Drosophila melanogaster eIF3j (Eukaryotic translation initiation factor 3 subunit J)

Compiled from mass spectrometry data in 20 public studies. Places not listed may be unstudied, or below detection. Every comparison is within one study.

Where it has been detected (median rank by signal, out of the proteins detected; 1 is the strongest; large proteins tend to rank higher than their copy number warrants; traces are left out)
- testis  rank 420 of 5700 (1 study)
- S2R+ cells  rank 470 of 4200 (1 study)
- prepupa  rank 780 of 6900 (1 study)
- embryo  rank 470 of 1600 (1 study)
- S2 cells  rank 430 of 1400 (1 study)
- S2 cells (Drosophila melanogaster with Cricket paralysis virus)  rank 440 of 1400 (1 study)
- preblastoderm embryo extract  rank 620 of 2500 (1 study)
- larva  rank 900 of 5100 (2 studies, 840 to 960)
- whole body  rank 730 of 3100 (3 studies, 630 to 1400)
- head  rank 1500 of 4600 (4 studies, 600 to 2300)
- flight muscle  rank 1300 of 2200 (1 study)
- midgut  rank 1500 of 2400 (1 study)

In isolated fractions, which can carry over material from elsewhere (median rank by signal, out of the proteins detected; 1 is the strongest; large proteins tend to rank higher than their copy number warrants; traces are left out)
- L2-4 cells, soluble nuclear extract  rank 210 of 3800 (1 study)
- L2-4 cells, chromatin  rank 280 of 3400 (1 study)
- L2-4 cells, cytoplasm  rank 390 of 3300 (1 study)
- L2-4 cells, membranes  rank 470 of 3900 (1 study)
- S2 cells, lipid droplets  rank 740 of 4100 (1 study)
- L2-4 cells, final pellet  rank 710 of 3300 (1 study)

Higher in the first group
- salm knockdown vs wild type [indirect flight muscles of adult Drosophila melanogaster]: 2.9× (n=2)
- 0 h RPF vs -4 h RPF [midguts of w1118 Drosophila melanogaster animals]: 1.7× (n=4)

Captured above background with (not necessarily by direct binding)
- cytosolic V5-TurboID vs lacZ without TurboID [NeutrAvidin pull-downs of biotinylated proteins from fat body of non-ablated Drosophila melanogaster larvae, sampled at the 0 h time point]: 9.6× (n=3)
- Stwl antibody pull-down vs rabbit IgG control pull-down [anti-Stwl immunoprecipitates from Drosophila Kc167 cells]: 4.1× (n=3)

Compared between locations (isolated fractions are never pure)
- jump muscle vs flight muscle [Drosophila melanogaster]: 1.6× higher (n=2)